Title: Ccdc28a (Coiled-coil domain-containing 28A) in Mus musculus [Q8CEI3]

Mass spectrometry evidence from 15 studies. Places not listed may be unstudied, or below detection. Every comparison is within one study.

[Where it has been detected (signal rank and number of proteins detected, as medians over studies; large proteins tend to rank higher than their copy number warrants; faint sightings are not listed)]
quadriceps muscle | no. 860 of 4000 (1 study)
cerebral cortex | no. 3800 of 6800 (2 studies, 3400 to 4200)
thalamus | no. 4700 of 8800 (1 study)
brain | no. 4400 of 7400 (3 studies, 2600 to 5000)
prefrontal cortex | no. 4000 of 6200 (1 study)
hippocampus | no. 4300 of 6900 (2 studies, 4200 to 4400)
pancreatic cancer cells | no. 4600 of 7100 (1 study)
hepatoma cells | no. 5700 of 8600 (1 study)
kidney | no. 6800 of 11000 (1 study)
liver | no. 6800 of 11000 (1 study)

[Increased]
brain of C57BL/6J mice; 4 weeks vs 1 week of age: quantified only in 4 weeks (n=9)
mouse EPP2 pancreatic cancer cells with doxycycline-induced Cas9; 50 nM rapamycin (40 h) vs DMSO in Ctu1 knockout cells: 1.6-fold (n=5)
mouse EPP2 pancreatic cancer cells with doxycycline-induced Cas9; 50 nM rapamycin (40 h) vs DMSO in Elp3 knockout cells: 1.5-fold (n=5)

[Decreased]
Lin-negative leukemia stem cells sorted from spleens of leukemic mice; Slc6a6 (TauT) knockout vs wild type: 1.7-fold (n=5)

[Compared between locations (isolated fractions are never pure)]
Mus musculus; kidney vs brain: 1.9-fold lower (n=2)
Mus musculus nuclear extract; kidney vs liver, ZT4: 4.5-fold higher (n=3)
Mus musculus nuclear extract; kidney vs liver, ZT7: 2.1-fold higher (n=3)
Mus musculus; liver vs brain: 1.9-fold lower (n=2)